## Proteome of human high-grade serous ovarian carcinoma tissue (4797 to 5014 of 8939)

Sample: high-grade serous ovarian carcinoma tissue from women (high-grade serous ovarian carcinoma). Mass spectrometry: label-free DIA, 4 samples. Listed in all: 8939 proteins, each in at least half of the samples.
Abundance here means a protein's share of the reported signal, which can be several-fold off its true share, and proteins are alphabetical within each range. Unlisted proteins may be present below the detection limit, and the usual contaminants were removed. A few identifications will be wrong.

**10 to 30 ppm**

| Symbol | Accession | Protein |
| --- | --- | --- |
| ABCC1 | P33527 | Multidrug resistance-associated protein 1 |
| ALKBH2 | Q6NS38 | DNA oxidative demethylase ALKBH2 |
| ANAPC1 | Q9H1A4 | Anaphase-promoting complex subunit 1 |
| ANAPC2 | Q9UJX6 | Anaphase-promoting complex subunit 2 |
| AP1S2 | P56377 | AP-1 complex subunit sigma-2 |
| APOBEC3C | Q9NRW3 | DNA dC->dU-editing enzyme APOBEC-3C |
| ARFGAP3 | Q9NP61 | ADP-ribosylation factor GTPase-activating protein 3 |
| ARHGAP25 | P42331 | Rho GTPase-activating protein 25 |
| ARHGEF17 | Q96PE2 | Rho guanine nucleotide exchange factor 17 |
| ARHGEF5 | Q12774 | Rho guanine nucleotide exchange factor 5 |
| ARMH3 | Q5T2E6 | Armadillo-like helical domain-containing protein 3 |
| ATF7IP | Q6VMQ6 | Activating transcription factor 7-interacting protein 1 |
| ATG16L1 | Q676U5 | Autophagy-related protein 16-1 |
| ATG4B | Q9Y4P1 | Cysteine protease ATG4B |
| ATP6V1G2 | O95670 | V-type proton ATPase subunit G 2 |
| BCL7A | Q4VC05 | B-cell CLL/lymphoma 7 protein family member A |
| BCL9L | Q86UU0 | B-cell CLL/lymphoma 9-like protein |
| BMS1 | Q14692 | Ribosome biogenesis protein BMS1 homolog |
| BORCS5 | Q969J3 | BLOC-1-related complex subunit 5 |
| BRD2 | P25440 | Bromodomain-containing protein 2 |
| BRD8 | Q9H0E9 | Bromodomain-containing protein 8 |
| BST1 | Q10588 | ADP-ribosyl cyclase/cyclic ADP-ribose hydrolase 2 |
| BUD13 | Q9BRD0 | BUD13 homolog |
| CBLB | Q13191 | E3 ubiquitin-protein ligase CBL-B |
| CCDC127 | Q96BQ5 | Coiled-coil domain-containing protein 127 |
| CCDC43 | Q96MW1 | Coiled-coil domain-containing protein 43 |
| CD320 | Q9NPF0 | CD320 antigen |
| CD82 | P27701 | CD82 antigen |
| CD93 | Q9NPY3 | Complement component C1q receptor |
| CDCP1 | Q9H5V8 | CUB domain-containing protein 1 |
| CDH13 | P55290 | Cadherin-13 |
| CDK7 | P50613 | Cyclin-dependent kinase 7 |
| CDKAL1 | Q5VV42 | Threonylcarbamoyladenosine tRNA methylthiotransferase |
| CELF2 | O95319 | CUGBP Elav-like family member 2 |
| CEP131 | Q9UPN4 | Centrosomal protein of 131 kDa |
| CEP170 | Q5SW79 | Centrosomal protein of 170 kDa |
| CEP55 | Q53EZ4 | Centrosomal protein of 55 kDa |
| CFAP298 | P57076 | Cilia- and flagella-associated protein 298 |
| CIAO3 | Q9H6Q4 | Cytosolic iron-sulfur assembly component 3 |
| CKS2 | P33552 | Cyclin-dependent kinases regulatory subunit 2 |
| CLCN7 | P51798 | H(+)/Cl(-) exchange transporter 7 |
| CLGN | O14967 | Calmegin |
| CNPY4 | Q8N129 | Protein canopy homolog 4 |
| COG3 | Q96JB2 | Conserved oligomeric Golgi complex subunit 3 |
| COG8 | Q96MW5 | Conserved oligomeric Golgi complex subunit 8 |
| COL5A2 | P05997 | Collagen alpha-2(V) chain |
| COQ8B | Q96D53 | Atypical kinase COQ8B, mitochondrial |
| COX15 | Q7KZN9 | Heme A synthase COX15 |
| CPNE2 | Q96FN4 | Copine-2 |
| CREBBP | Q92793 | CREB-binding protein |
| CTC1 | Q2NKJ3 | CST complex subunit CTC1 |
| CTCF | P49711 | Transcriptional repressor CTCF |
| DERL2 | Q9GZP9 | Derlin-2 |
| DGKA | P23743 | Diacylglycerol kinase alpha |
| DHPS | P49366 | Deoxyhypusine synthase |
| DHX16 | O60231 | Pre-mRNA-splicing factor ATP-dependent RNA helicase DHX16 |
| DLG3 | Q92796 | Disks large homolog 3 |
| DMTN | Q08495 | Dematin |
| DNAJC1 | Q96KC8 | DnaJ homolog subfamily C member 1 |
| DPCD | Q9BVM2 | Protein DPCD |
| DVL2 | O14641 | Segment polarity protein dishevelled homolog DVL-2 |
| EEF1AKMT4 | P0DPD7 | EEF1A lysine methyltransferase 4 |
| EGFR | P00533 | Epidermal growth factor receptor |
| ELOVL5 | Q9NYP7 | Very long chain fatty acid elongase 5 |
| ENPEP | Q07075 | Glutamyl aminopeptidase |
| EXOC6 | Q8TAG9 | Exocyst complex component 6 |
| FAM8A1 | Q9UBU6 | Protein FAM8A1 |
| FBLL1 | A6NHQ2 | RNA 2'-O-methyltransferase FBLL1 |
| FBXO30 | Q8TB52 | F-box only protein 30 |
| FKBP14 | Q9NWM8 | Peptidyl-prolyl cis-trans isomerase FKBP14 |
| FNDC3A | Q9Y2H6 | Fibronectin type-III domain-containing protein 3A |
| FPGT | O14772 | Fucose-1-phosphate guanylyltransferase |
| FRG1 | Q14331 | Protein FRG1 |
| FRYL | O94915 | Protein furry homolog-like |
| FRZB | Q92765 | Secreted frizzled-related protein 3 |
| FYB1 | O15117 | FYN-binding protein 1 |
| FYTTD1 | Q96QD9 | UAP56-interacting factor |
| GALNS | P34059 | N-acetylgalactosamine-6-sulfatase |
| GATM | P50440 | Glycine amidinotransferase, mitochondrial |
| GET1 | O00258 | Guided entry of tail-anchored proteins factor 1 |
| GID8 | Q9NWU2 | Glucose-induced degradation protein 8 homolog |
| GINS2 | Q9Y248 | DNA replication complex GINS protein PSF2 |
| GOLGA7 | Q7Z5G4 | Golgin subfamily A member 7 |
| GOLIM4 | O00461 | Golgi integral membrane protein 4 |
| GOSR1 | O95249 | Golgi SNAP receptor complex member 1 |
| GPAT3 | Q53EU6 | Glycerol-3-phosphate acyltransferase 3 |
| GRB7 | Q14451 | Growth factor receptor-bound protein 7 |
| GTPBP10 | A4D1E9 | GTP-binding protein 10 |
| HECTD3 | Q5T447 | E3 ubiquitin-protein ligase HECTD3 |
| HIGD2A | Q9BW72 | HIG1 domain family member 2A, mitochondrial |
| HINT3 | Q9NQE9 | Adenosine 5'-monophosphoramidase HINT3 |
| HOOK1 | Q9UJC3 | Protein Hook homolog 1 |
| HSD17B7 | P56937 | 3-keto-steroid reductase/17-beta-hydroxysteroid dehydrogenase 7 |
| ICMT | O60725 | Protein-S-isoprenylcysteine O-methyltransferase |
| IFIH1 | Q9BYX4 | Interferon-induced helicase C domain-containing protein 1 |
| IGHV3-15 | A0A0B4J1V0 | Immunoglobulin heavy variable 3-15 |
| IGLV2-18 | A0A075B6J9 | Immunoglobulin lambda variable 2-18 |
| INPP1 | P49441 | Inositol polyphosphate 1-phosphatase |
| INTS9 | Q9NV88 | Integrator complex subunit 9 |
| ITCH | Q96J02 | E3 ubiquitin-protein ligase Itchy homolog |
| KIDINS220 | Q9ULH0 | Kinase D-interacting substrate of 220 kDa |
| KIF11 | P52732 | Kinesin-like protein KIF11 |
| KLK6 | Q92876 | Kallikrein-6 |
| KMT2D | O14686 | Histone-lysine N-methyltransferase 2D |
| L1CAM | P32004 | Neural cell adhesion molecule L1 |
| LAMB3 | Q13751 | Laminin subunit beta-3 |
| LCP2 | Q13094 | Lymphocyte cytosolic protein 2 |
| LGALSL | Q3ZCW2 | Galectin-related protein |
| LIMK2 | P53671 | LIM domain kinase 2 |
| LIN52 | Q52LA3 | Protein lin-52 homolog |
| LMO7 | Q8WWI1 | LIM domain only protein 7 |
| LSG1 | Q9H089 | Large subunit GTPase 1 homolog |
| LUC7L | Q9NQ29 | Putative RNA-binding protein Luc7-like 1 |
| MAK | P20794 | Serine/threonine-protein kinase MAK |
| MAX | P61244 | Protein max |
| MEAK7 | Q6P9B6 | MTOR-associated protein MEAK7 |
| MED8 | Q96G25 | Mediator of RNA polymerase II transcription subunit 8 |
| METTL14 | Q9HCE5 | N(6)-adenosine-methyltransferase non-catalytic subunit METTL14 |
| METTL16 | Q86W50 | RNA N(6)-adenosine-methyltransferase METTL16 |
| MIER1 | Q8N108 | Mesoderm induction early response protein 1 |
| MIS18BP1 | Q6P0N0 | Mis18-binding protein 1 |
| MLST8 | Q9BVC4 | Target of rapamycin complex subunit LST8 |
| MORC3 | Q14149 | MORC family CW-type zinc finger protein 3 |
| MRC1 | P22897 | Macrophage mannose receptor 1 |
| MRGBP | Q9NV56 | MRG/MORF4L-binding protein |
| MRPL33 | O75394 | Large ribosomal subunit protein bL33m |
| MRPS21 | P82921 | Small ribosomal subunit protein bS21m |
| MSRB3 | Q8IXL7 | Methionine-R-sulfoxide reductase B3 |
| MTM1 | Q13496 | Myotubularin |
| MTMR12 | Q9C0I1 | Myotubularin-related protein 12 |
| MTR | Q99707 | Methionine synthase |
| MVK | Q03426 | Mevalonate kinase |
| NAA20 | P61599 | N-alpha-acetyltransferase 20 |
| NARF | Q9UHQ1 | Nuclear prelamin A recognition factor |
| NCAPG | Q9BPX3 | Condensin complex subunit 3 |
| NCF1 | P14598 | Neutrophil cytosol factor 1 |
| NCKIPSD | Q9NZQ3 | NCK-interacting protein with SH3 domain |
| NCOR2 | Q9Y618 | Nuclear receptor corepressor 2 |
| NDUFA1 | O15239 | NADH dehydrogenase [ubiquinone] 1 alpha subcomplex subunit 1 |
| NMES1 | Q9C002 | Normal mucosa of esophagus-specific gene 1 protein |
| NOL3 | O60936 | Nucleolar protein 3 |
| NSUN4 | Q96CB9 | 5-cytosine rRNA methyltransferase NSUN4 |
| OBSL1 | O75147 | Obscurin-like protein 1 |
| OSBPL2 | Q9H1P3 | Oxysterol-binding protein-related protein 2 |
| OVCA2 | Q8WZ82 | Esterase OVCA2 |
| P4HTM | Q9NXG6 | Transmembrane prolyl 4-hydroxylase |
| PARP10 | Q53GL7 | Protein mono-ADP-ribosyltransferase PARP10 |
| PARVB | Q9HBI1 | Beta-parvin |
| PAX8 | Q06710 | Paired box protein Pax-8 |
| PCF11 | O94913 | Pre-mRNA cleavage complex 2 protein Pcf11 |
| PCMTD1 | Q96MG8 | Protein-L-isoaspartate O-methyltransferase domain-containing protein 1 |
| PDCD2 | Q16342 | Programmed cell death protein 2 |
| PDLIM2 | Q96JY6 | PDZ and LIM domain protein 2 |
| PDPK1 | O15530 | 3-phosphoinositide-dependent protein kinase 1 |
| PELO | Q9BRX2 | Protein pelota homolog |
| PIGU | Q9H490 | GPI-anchor transamidase component PIGU |
| PIK3C2A | O00443 | Phosphatidylinositol 4-phosphate 3-kinase C2 domain-containing subunit alpha |
| PLPP3 | O14495 | Phospholipid phosphatase 3 |
| PNO1 | Q9NRX1 | RNA-binding protein PNO1 |
| PPHLN1 | Q8NEY8 | Periphilin-1 |
| PRCC | Q92733 | Proline-rich protein PRCC |
| PRNP | P04156 | Major prion protein |
| PWP2 | Q15269 | Periodic tryptophan protein 2 homolog |
| QPCTL | Q9NXS2 | Glutaminyl-peptide cyclotransferase-like protein |
| RAB11FIP1 | Q6WKZ4 | Rab11 family-interacting protein 1 |
| RAB43 | Q86YS6 | Ras-related protein Rab-43 |
| RAI14 | Q9P0K7 | Ankycorbin |
| RANBP9 | Q96S59 | Ran-binding protein 9 |
| RAP2C | Q9Y3L5 | Ras-related protein Rap-2c |
| RBM34 | P42696 | RNA-binding protein 34 |
| RBM38 | Q9H0Z9 | RNA-binding protein 38 |
| RBM7 | Q9Y580 | RNA-binding protein 7 |
| RINT1 | Q6NUQ1 | RAD50-interacting protein 1 |
| RIPK1 | Q13546 | Receptor-interacting serine/threonine-protein kinase 1 |
| RNF17 | Q9BXT8 | RING finger protein 17 |
| RNF170 | Q96K19 | E3 ubiquitin-protein ligase RNF170 |
| RPP25 | Q9BUL9 | Ribonuclease P protein subunit p25 |
| RPS6KA4 | O75676 | Ribosomal protein S6 kinase alpha-4 |
| SCAP | Q12770 | Sterol regulatory element-binding protein cleavage-activating protein |
| SENP1 | Q9P0U3 | Sentrin-specific protease 1 |
| SEPTIN4 | O43236 | Septin-4 |
| SERPINB2 | P05120 | Plasminogen activator inhibitor 2 |
| SFXN2 | Q96NB2 | Sideroflexin-2 |
| SLC27A4 | Q6P1M0 | Long-chain fatty acid transport protein 4 |
| SLC27A6 | Q9Y2P4 | Long-chain fatty acid transport protein 6 |
| SLC2A3 | P11169 | Solute carrier family 2, facilitated glucose transporter member 3 |
| SMARCD3 | Q6STE5 | SWI/SNF-related matrix-associated actin-dependent regulator of chromatin subfamily D member 3 |
| ST3GAL1 | Q11201 | CMP-N-acetylneuraminate-beta-galactosamide-alpha-2,3-sialyltransferase 1 |
| STAB1 | Q9NY15 | Stabilin-1 |
| STARD9 | Q9P2P6 | StAR-related lipid transfer protein 9 |
| STAT5A | P42229 | Signal transducer and activator of transcription 5A |
| STBD1 | O95210 | Starch-binding domain-containing protein 1 |
| STX3 | Q13277 | Syntaxin-3 |
| STX6 | O43752 | Syntaxin-6 |
| SYNPO | Q8N3V7 | Synaptopodin |
| TAOK3 | Q9H2K8 | Serine/threonine-protein kinase TAO3 |
| TASOR | Q9UK61 | Protein TASOR |
| TBC1D22A | Q8WUA7 | TBC1 domain family member 22A |
| TBCC | Q15814 | Tubulin-specific chaperone C |
| TCEA3 | O75764 | Transcription elongation factor A protein 3 |
| THBS4 | P35443 | Thrombospondin-4 |
| TMEM147 | Q9BVK8 | BOS complex subunit TMEM147 |
| TP53BP2 | Q13625 | Apoptosis-stimulating of p53 protein 2 |
| TRIM22 | Q8IYM9 | E3 ubiquitin-protein ligase TRIM22 |
| TRIM38 | O00635 | E3 ubiquitin-protein ligase TRIM38 |
| TRIM56 | Q9BRZ2 | E3 ubiquitin-protein ligase TRIM56 |
| TRIP12 | Q14669 | E3 ubiquitin-protein ligase TRIP12 |
| TRIP4 | Q15650 | Activating signal cointegrator 1 |
| TSC22D3 | Q99576 | TSC22 domain family protein 3 |
| UCKL1 | Q9NWZ5 | Uridine-cytidine kinase-like 1 |
| USP28 | Q96RU2 | Ubiquitin carboxyl-terminal hydrolase 28 |
| UXT | Q9UBK9 | Protein UXT |
| VASN | Q6EMK4 | Vasorin |
| VCAM1 | P19320 | Vascular cell adhesion protein 1 |
| VPS8 | Q8N3P4 | Vacuolar protein sorting-associated protein 8 homolog |
| WDR37 | Q9Y2I8 | WD repeat-containing protein 37 |
| XPO6 | Q96QU8 | Exportin-6 |
| YTHDF2 | Q9Y5A9 | YTH domain-containing family protein 2 |